DNA ligase 3 (Lig3), Mus musculus

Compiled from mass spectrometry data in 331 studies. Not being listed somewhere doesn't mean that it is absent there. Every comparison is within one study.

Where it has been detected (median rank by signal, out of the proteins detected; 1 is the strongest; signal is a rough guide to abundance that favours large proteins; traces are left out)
- cortico-hippocampal neurons — #370 of 4000 (1 study)
- Th17 cells — #610 of 6000 (1 study)
- spermatocytes — #850 of 7000 (1 study)
- embryo head — #920 of 7400 (1 study)
- B16-F10 cells — #940 of 7400 (1 study)
- LLC cells — #890 of 5500 (1 study)
- round spermatids — #990 of 6100 (2 studies, 400 to 1600)
- spermatogonia — #980 of 5900 (2 studies, 910 to 1000)
- naive CD4+ T cells — #850 of 4200 (2 studies, 430 to 1300)
- B16 cells — #1000 of 5600 (1 study)
- lymph node T cells — #1200 of 7000 (1 study)
- activated CD4+ T cells — #1000 of 4600 (2 studies, 860 to 1100)
- cortical GFP-negative cells — #1000 of 4700 (1 study)
- neocortex — #1100 of 5100 (1 study)
- testis — #1200 of 5900 (7 studies, 700 to 2200)
- N9 microglia — #1300 of 6300 (1 study)
- gastruloids — #1200 of 5000 (1 study)
- primary myoblasts — #1200 of 5000 (2 studies, 380 to 2100)
- ML-1 cells — #1500 of 7000 (1 study)
- blood progenitor cells — #1600 of 8300 (1 study)
- B cells — #1500 of 6800 (2 studies, 580 to 2500)
- somites — #1600 of 7500 (1 study)
- MH22a cells — #1500 of 6300 (1 study)
- anterior presomitic mesoderm — #1600 of 7500 (1 study)
- hepatocytes — #1500 of 6600 (3 studies, 1500 to 3300)
- embryo — #1500 of 5700 (1 study)
- LM3 cells — #1500 of 5800 (1 study)
- retinal progenitor cells — #1400 of 4700 (1 study)
- mIMCD-3 cells — #1400 of 5100 (2 studies, 1200 to 1700)
- hepatoma cells — #1900 of 8600 (1 study)
- embryonic stem cells — #1500 of 5000 (24 studies, middle half 1300 to 2200)
- pluripotent stem cells — #1700 of 7000 (1 study)
- head — #1600 of 5800 (1 study)
- NSC-34 cells — #1700 of 6300 (1 study)
- preMegE bone marrow progenitors — #1400 of 4200 (1 study)
- posterior presomitic mesoderm — #1900 of 7400 (1 study)
- preCFU-E bone marrow progenitors — #1500 of 4400 (1 study)
- AML cells — #1700 of 5600 (1 study)
- BV-2 cells — #1700 of 6200 (3 studies, 1500 to 4100)
- KP-1 cells — #1300 of 3600 (1 study)
- Neuro-2a cells — #1900 of 6900 (3 studies, 1600 to 2600)
- Ba/F3 cells — #1700 of 5300 (2 studies, 1500 to 1800)
- CGR8 cells — #1800 of 6000 (1 study)
- spleen B cells — #1800 of 5900 (2 studies, 1400 to 2200)
- activated B cells — #2100 of 7800 (2 studies, 2000 to 2200)
- neural progenitor cells — #1700 of 4600 (2 studies, 1200 to 2100)
- cortical neurons (Mus musculus with West Nile virus) — #1700 of 4800 (1 study)
- IMG microglial cells — #2200 of 7700 (2 studies, 1900 to 2400)
- astrocytes — #2100 of 6800 (2 studies, 1000 to 3100)
- bone marrow pro/pre-B cells — #1600 of 4200 (1 study)
- intestinal organoids — #1800 of 5300 (2 studies, 1800 to 1900)
- blastocyst — #1700 of 4300 (4 studies, 1000 to 2000)
- naive CD8+ T cells — #1800 of 4700 (2 studies, 1500 to 2000)
- neural stem cells — #1700 of 4000 (3 studies, 1400 to 1700)
- lung tumor — #1800 of 4400 (1 study)
- KPK cells — #1600 of 3700 (1 study)
- spinal cord stem cell cultures — #1900 of 4900 (1 study)
- CD4+ T cells — #2200 of 7100 (7 studies, 1100 to 3100)
- lung adenocarcinoma cells — #2000 of 5500 (1 study)
- Th2 cells — #2300 of 7200 (2 studies, 2200 to 2500)
- T cells — #2200 of 6100 (3 studies, 1400 to 2700)
- retina — #2200 of 6100 (5 studies, 1500 to 3300)
- neuroblastoma tumor — #2600 of 8200 (2 studies, 2200 to 3000)
- forebrain excitatory neurons — #1900 of 4700 (1 study)
- lung fibroblasts — #2400 of 7100 (1 study)
- bone marrow-derived macrophages — #2600 of 7800 (3 studies, 2400 to 3900)
- cortical neurons — #2100 of 5500 (5 studies, 1700 to 2400)
- colon epithelium (Mus musculus with Citrobacter rodentium) — #2300 of 6300 (1 study)
- CD8+ T cells — #2400 of 6700 (11 studies, middle half 2000 to 3000)
- primary neurons — #2800 of 9200 (1 study)
- cytotoxic T cells — #2400 of 6600 (5 studies, 2200 to 2800)
- cortical astrocytes — #2400 of 6500 (1 study)
- immortalized macrophages — #2100 of 4900 (1 study)
- mini-oocytes — #2400 of 6000 (1 study)
- colon epithelial cells — #2500 of 6800 (3 studies, 1400 to 2900)
- lineage-negative bone marrow cells — #1900 of 4000 (1 study)
- ovary — #2600 of 6900 (2 studies, 2400 to 2900)
- E0771 cells — #2500 of 6000 (1 study)
- Hepa 1-6 cells — #2800 of 7800 (1 study)
- inhibitory forebrain neurons — #2000 of 3800 (1 study)
- MEF cells — #2300 of 5100 (1 study)
- bone marrow inflammatory monocytes — #2600 of 6700 (1 study)
- fibroblasts — #2200 of 4800 (1 study)
- NIH-3T3 cells — #2300 of 5300 (6 studies, 1700 to 2600)
- BMA3.1A7 cells — #2400 of 5500 (1 study)
- mast cells — #2600 of 6600 (1 study)
- C2C12 cells — #2800 of 7200 (1 study)
- embryonic fibroblasts — #2600 of 6500 (18 studies, middle half 1700 to 3100)
- fetal liver HSPCs — #2100 of 3800 (1 study)
- alveolar type 2 cells — #2100 of 3700 (1 study)
- activated splenocytes — #2400 of 5000 (1 study)
- hematopoietic progenitor cells — #2700 of 6600 (1 study)
- podocytes — #2900 of 7400 (1 study)
- embryonic cerebral cortex — #2700 of 6200 (2 studies, 2500 to 2800)
- pancreatic epithelial cells — #2500 of 5400 (1 study)
- MIN6 cells — #1900 of 3000 (1 study)
- thymus — #3100 of 7900 (2 studies, 2700 to 3400)
- colon — #3200 of 8800 (3 studies, 3100 to 4900)
- lens — #2000 of 3200 (1 study)
- paw skin — #2900 of 6900 (2 studies, 2600 to 3300)
- skin fibroblasts — #2600 of 5400 (1 study)
- Pfa1 cells — #2300 of 4100 (1 study)
- neural retina — #2800 of 6200 (2 studies, 2600 to 3000)
- spinal cord neural stem cells — #2600 of 5400 (1 study)
- corpus callosum — #2400 of 4500 (1 study)
- kidney — #3200 of 7700 (6 studies, 2500 to 5100)
- iKras PDAC cells — #2600 of 5100 (1 study)
- back skin — #2200 of 3600 (1 study)
- kidney medullary cells — #2400 of 4200 (1 study)
- immortalized bone marrow-derived macrophages — #2600 of 5100 (3 studies, 2400 to 2800)
- skeletal muscle — #2900 of 6100 (2 studies, 1900 to 4000)
- spleen — #3300 of 7800 (8 studies, middle half 3000 to 4000)
- γδT17 cells — #2900 of 6100 (1 study)
- full-grown oocytes — #2400 of 4200 (1 study)
- femur — #3000 of 6200 (1 study)
- glomeruli — #3800 of 9700 (1 study)
- RAW264.7 cells — #2800 of 5300 (3 studies, 2300 to 2800)
- induced regulatory T cells — #2400 of 3800 (1 study)
- forebrain — #3300 of 7600 (1 study)
- MutuDC cells — #3100 of 6400 (1 study)
- nucleus pulposus — #2500 of 4300 (1 study)
- pelvis — #3000 of 6100 (1 study)
- bone marrow neutrophils — #2500 of 4100 (2 studies, 2500 to 2600)
- Hoxb8 progenitor cells — #2700 of 4800 (1 study)
- T-cell blasts — #2500 of 4100 (1 study)
- blood myeloid cells — #3100 of 6000 (1 study)
- heart — #3000 of 5900 (5 studies, 1500 to 4200)
- sublingual gland — #2500 of 3900 (1 study)
- forearm bone — #3200 of 6400 (1 study)
- cortical cultures (Mus musculus with Human alphaherpesvirus 1) — #2600 of 4100 (1 study)
- marginal zone B cells — #2900 of 4900 (1 study)
- cardiac outflow tract — #3200 of 6200 (1 study)
- splenic marginal zone B cells — #2900 of 4900 (1 study)
- tenocytes — #3200 of 6200 (1 study)
- bEnd.3 cells — #3100 of 5600 (1 study)
- bone marrow — #3600 of 7600 (2 studies, 3300 to 4000)
- liver — #3400 of 6400 (29 studies, middle half 2700 to 3800)
- gastric epithelial cells — #2800 of 4400 (1 study)
- pancreatic cancer organoids — #3000 of 5100 (1 study)
- GT1-7 cells — #2600 of 3700 (1 study)
- cancer-associated fibroblasts — #3100 of 5500 (1 study)
- CLU177 cells — #2700 of 4100 (1 study)
- glomerulus — #3400 of 6300 (3 studies, 3000 to 3600)
- muscle stem cells — #3300 of 5900 (2 studies, 3000 to 3600)
- spinal cord macrophages — #4000 of 8400 (1 study)
- submandibular gland — #2700 of 3900 (1 study)
- brain endothelial cells — #3500 of 6400 (2 studies, 3400 to 3600)
- hippocampal neurons — #3900 of 8000 (1 study)
- Paneth cells — #3000 of 4600 (1 study)
- bone marrow monocytes — #2800 of 4100 (1 study)
- J774A.1 cells — #3400 of 5900 (1 study)
- Paneth cells (Mus musculus with Salmonella enterica) — #3100 of 4600 (1 study)
- pancreas — #4000 of 7400 (2 studies, 3600 to 4300)
- intestinal epithelial cells — #3900 of 7300 (1 study)
- stomach — #4100 of 7700 (2 studies, 4000 to 4200)
- macrophages — #3400 of 5500 (2 studies, 3200 to 3700)
- brain — #4100 of 7800 (5 studies, 3400 to 5300)
- microglia — #3900 of 7000 (5 studies, 3600 to 5500)
- soleus muscle — #3300 of 4900 (2 studies, 3200 to 3300)
- peritoneal mast cells — #3200 of 4700 (1 study)
- brown adipose tissue — #3500 of 5300 (1 study)
- large intestine — #4100 of 7300 (1 study)
- kidney glomerulus — #4500 of 8800 (1 study)
- small intestine epithelium — #3400 of 4900 (1 study)
- striatum — #4300 of 7700 (2 studies, 4100 to 4400)
- small cell lung cancer cells — #3700 of 5700 (1 study)
- preosteoclasts — #3600 of 5600 (1 study)
- lung — #4300 of 7700 (6 studies, 2400 to 5300)
- cerebellum — #4100 of 6300 (4 studies, 3800 to 4300)
- pancreatic cancer cells — #4400 of 7100 (1 study)
- gonadal adipose tissue — #4200 of 6400 (1 study)
- sciatic nerve — #4500 of 7100 (2 studies, 4400 to 4600)
- small intestine — #4500 of 6900 (1 study)
- intestine — #5000 of 7800 (2 studies, 4600 to 5300)
- dorsal root ganglion — #5300 of 8800 (2 studies, 5200 to 5400)
- thalamus — #5600 of 8800 (1 study)

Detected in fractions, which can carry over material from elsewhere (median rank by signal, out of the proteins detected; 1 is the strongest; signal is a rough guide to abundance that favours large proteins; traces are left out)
- embryonic fibroblasts, chromatin gradient fraction 4 — #200 of 1900 (1 study)
- early differentiated embryonic stem cells, chromatin — #360 of 4200 (1 study)
- embryonic stem cells, nuclear extract — #320 of 3200 (2 studies, 270 to 380)
- embryonic stem cells, mitotic chromosomes — #320 of 3100 (1 study)
- embryonic fibroblasts, chromatin gradient fraction 5 — #160 of 570 (1 study)
- liver, pericentric heterochromatin — #360 of 2100 (1 study)
- pachytene/diplotene/diakinesis spermatocytes, chromatin — #380 of 2000 (1 study)
- epiblast stem cells, chromatin — #560 of 4000 (1 study)
- leptotene/zygotene spermatocytes, chromatin — #380 of 1700 (1 study)
- pluripotent stem cells, chromatin — #780 of 5600 (1 study)
- embryonic stem cells, nucleus — #770 of 4900 (2 studies, 690 to 840)
- embryonic stem cells, chromatin — #660 of 3500 (5 studies, 500 to 880)
- stem cells, chromatin — #870 of 4600 (1 study)
- bone marrow, cytoplasm — #2200 of 8000 (1 study)

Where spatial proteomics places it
- nucleus, including nuclear pore complex — cortical neurons
- nuclear chromatin — E14TG2a cells
- chromatin — E14TG2a cells

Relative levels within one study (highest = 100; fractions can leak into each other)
- blastocyst 100, morula 43, 8-cell embryo 37, late 1-cell embryo 26, down to 4-cell embryo 12
- liver pericentric heterochromatin 100, brain pericentric heterochromatin 30, liver nucleus 11, brain nucleus 1
- microglia 100, BV-2 cells 84, cultured microglia 12
- paw skin 100, dorsal root ganglion 42, dorsal spinal cord 35, sciatic nerve 17
- fractions of neural stem cells: nucleus 100, whole 26, cytosol 20

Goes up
- 8-cell embryo vs 4-cell embryo, in mouse oocytes and preimplantation embryos: 2.8x (n=3)
- activated vs naive, in primary B cells from mouse lymph nodes: 1.9x (n=3)
- Pam3CSK4 (100 ng/mL, 6 h) vs untreated, in immortalized bone-marrow-derived macrophages from mice: 1.6x (n=3)
- LPS (6 h) vs untreated, in immortalized mouse macrophages (wild type): 1.5x (n=3)
- LPS (24 h) vs untreated, in immortalized mouse macrophages (wild type): 1.6x (n=3)
- liver-specific Lonp1 knockout vs wild type, in liver of mice: 1.6x (n=3)
- p62 T352A knock-in vs p62 wild type, both with hepatocyte Atg7 knockout, in cytoplasmic fraction of livers from 3-month-old C57BL/6 mice: 5.5x
- Ndufs4 knockout vs non-targeting control, in allograft tumors of mouse melanoma cells grown in C57BL/6 mice: 1.5x (n=4)

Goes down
- interferon gamma vs untreated, in cultured Kras-driven mouse cancer cells (PMXS vector control line): 1.4x (n=3)
- CLPP siRNA vs non-targeting control siRNA, in mouse embryonic fibroblasts: 3.1x (n=4)
- RDEB vs wild type, 3-4 weeks old, in forepaws of mice: quantified only in WT 4 wk (n=3)
- heterozygous Chchd10 mutant knock-in vs wild type, in heart tissue of mice: 1.6x (n=4)
- day 4 neutrophils vs day 0 progenitors, control cells, in neutrophils differentiated from mouse Hoxb8 cells for 4 days vs mouse Hoxb8 cell-derived progenitors, before differentiation: 3.3x (n=3)
- differentiated enterocyte-like state (Wnt inhibition with IWP-2) vs crypt-like state (Wnt stimulation with CHIR99021), in mini-gut organoids grown from mouse Lgr5+ intestinal stem cells in Matrigel: 1.5x (n=3)
- differentiated (Wnt inhibition, IWP-2) vs crypt-like (Wnt stimulation, CHIR99021), in mini-gut organoids grown in Matrigel from mouse Lgr5+ intestinal stem cells: 1.6x (n=3)
- 30% caloric restriction vs ad libitum feeding, both with vehicle, in kidney of adult male C57Bl6 mice: quantified only in ad libitum (n=5)
- 4 weeks vs 1 week of age, in kidney of C57BL/6J mice: 1.8x (n=10)
- hepatocyte-specific Atg7 knockout vs control, in cytoplasmic fraction of livers from 3-month-old C57BL/6 mice: 8x
- 450 mOsm/l medium vs 350 mOsm/l control, both at 37 °C, in quiescent primary lung fibroblasts from mice, grown to confluence in culture: 1.3x (n=2)
- IgE and IL-4 vs untreated, in cultured primary mouse mast cells: 1.6x (n=4)
- IL-4 and IL-33 vs untreated, in cultured primary mouse mast cells: 1.6x (n=4)
- IgE, IL-4 and IL-33 vs untreated, in cultured primary mouse mast cells: 1.7x (n=4)
- postnatal day 5 vs day 2, in oocytes isolated from mouse ovaries: 2.3x (n=6)
- 14-week-old vs 4-week-old females, in sciatic nerve of C57BL/6J mice: 1.7x (n=3)

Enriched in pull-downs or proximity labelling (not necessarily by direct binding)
- anti-beta-catenin pull-down vs IgG control pull-down, in Ikzf1/Ikzf3 knockout cells, in BCR-ABL1 transformed mouse pre-B leukemia cells with Ikzf1 and Ikzf3 dual CRISPR knockout, anti-beta-catenin pull-downs vs BCR-ABL1 transformed mouse pre-B leukemia cells with Ikzf1 and Ikzf3 dual CRISPR knockout, anti-IgG control pull-downs: quantified only in KO beta-catenin IP (n=3)
- poly-dG pull-down vs poly-dA pull-down, in biotin-poly-dG (15-mer) pull-downs from brain lysate of 16-week-old C57BL/6J mice vs biotin-poly-dA (15-mer) pull-downs from brain lysate of 16-week-old C57BL/6J mice: quantified only in poly-dG (n=2)
- FUS pull-down vs control pull-down, in affinity pull-downs from cultured mouse cells: 4.5x (n=4)
- Mta2-GFP pull-down vs untagged control pull-down, both after Mbd3 deletion, in anti-GFP pull-downs from nuclear extracts of mouse E14 embryonic stem cells: quantified only in Mta2 bait Mbd3 deleted (n=3, technical repeats)
- flow-sorted mitotic chromosomes vs mitotic lysate pellet, in mitotic lysate pellet of metaphase-arrested mouse E14Tg2a embryonic stem cells: 8.1x (n=3)
- TET1 pull-down from wild-type cells vs Tet1 knockout cells, in anti-TET1 ChIP-MS pull-downs from mouse embryonic stem cells grown in serum plus LIF: 2.6x (n=3)
- EU-labelled vs no-EU control, 6 h of NANOG degradation, in EU-RNA click-chemistry pull-downs from mouse embryonic stem cells: quantified only in EU 6 h (n=3)
- MCM2-TurboID pull-down vs control, in streptavidin pull-downs of biotinylated proteins from S-phase synchronized mouse NIH3T3 cells: quantified only in MCM2 (n=2)
- POLE3-TurboID pull-down vs control, in streptavidin pull-downs of biotinylated proteins from S-phase synchronized mouse NIH3T3 cells: quantified only in POLE3 (n=2)
- 3XFLAG-TAZ pull-down vs 3XFLAG-Ruby pull-down, in anti-FLAG pull-downs from conditionally immortalized mouse podocytes (hsMPs) expressing 3XFLAG-tagged protein: quantified only in TAZ bait (n=5)

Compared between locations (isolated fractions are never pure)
- pericentric heterochromatin vs whole nuclei, brain, in Mus musculus brain: 33x higher (n=3)
- brain capillary fraction vs whole brain lysate, in Mus musculus: 1.9x higher (n=4)
- nuclear extract vs cytosolic fraction, in fractions of E14 mouse embryonic stem cells: 16x higher (n=2)
- kidney vs brain, in Mus musculus: 1.4x higher (n=2)
- kidney vs liver, ZT4, in Mus musculus nuclear extract: 2.2x lower (n=3)
- pericentric heterochromatin vs whole nuclei, liver, in Mus musculus liver: 13x higher (n=3)
- lung vs liver, ZT7, in Mus musculus nuclear extract: 2.8x lower (n=3)
- nucleus vs whole cell input, in mouse neural stem cells: 3.9x higher (n=4)
- nucleus vs cytosol, in mouse neural stem cells: 5.1x higher (n=4)

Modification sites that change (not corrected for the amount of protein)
- S211 phosphorylation (P97386): quizartinib (24 h) vs untreated, in mouse Ba/F3 cells expressing FLT3-ITD with the insertion in the juxtamembrane domain: 2.3x lower (n=4)
- S211 phosphorylation (P97386): day 3 vs day 1 after plating, wild-type Erk1, in mouse NIH3T3 cell clones stably expressing human Erk1: 2.1x lower (n=3)
- S211 phosphorylation (P97386): Fgfr2 lacking exon 18 fused to Bicc1 vs full-length Fgfr2 fused to Bicc1, in mouse NMuMG mammary epithelial cells stably expressing the indicated construct: 1.7x lower (n=3)
- S244 phosphorylation (P97386): TNF vs untreated, both insulin-stimulated, in mouse 3T3-L1 adipocytes differentiated in culture: 1.5x lower (n=4)
- S244 phosphorylation (P97386): 450 mOsm/l medium vs 350 mOsm/l control, both at 37 °C, in quiescent primary lung fibroblasts from mice, grown to confluence in culture: 1.5x lower (n=2)
- S244 phosphorylation (P97386): 32 °C vs 37 °C, both in 350 mOsm/l medium, in quiescent primary lung fibroblasts from mice, grown to confluence in culture: 1.8x higher (n=2)
- S244 phosphorylation (P97386): Fgfr2 lacking exon 18 fused to Bicc1 vs full-length Fgfr2 fused to Bicc1, in mouse NMuMG mammary epithelial cells stably expressing the indicated construct: 1.9x lower (n=3)
- S852 phosphorylation (P97386): ruxolitinib and EPO vs EPO alone, wild-type JAK2, in mouse Ba/F3 pro-B cells expressing JAK2: 1.7x lower (n=4)
- S852 phosphorylation (P97386): 32 °C vs 37 °C, both in 350 mOsm/l medium, in quiescent primary lung fibroblasts from mice, grown to confluence in culture: 1.5x higher (n=2)
- S892 phosphorylation (P97386): JAK2 V617F vs wild-type JAK2, both untreated, in mouse Ba/F3 pro-B cells expressing JAK2: 3.2x lower (n=4)
- S892 phosphorylation (P97386): EPO vs untreated, wild-type JAK2, in mouse Ba/F3 pro-B cells expressing JAK2: 1.8x lower (n=4)
- S906 phosphorylation (P97386): JAK2 V617F vs wild-type JAK2, both untreated, in mouse Ba/F3 pro-B cells expressing JAK2: 2.9x lower (n=4)
- S906 phosphorylation (P97386): EPO vs untreated, wild-type JAK2, in mouse Ba/F3 pro-B cells expressing JAK2: 2.1x lower (n=4)
- T930 phosphorylation (P97386): HBSS starvation (1 h) vs fed DMEM, in ULK1-re-expressing cells, in ULK1/ULK2 double knockout mouse embryonic fibroblasts: 3.5x higher (n=5)
- Y772 phosphotyrosine (P97386): Fgfr2 lacking exon 18 vs full-length Fgfr2, in mouse NMuMG mammary epithelial cells stably expressing the indicated construct: quantified only in Fgfr2-FL (n=3)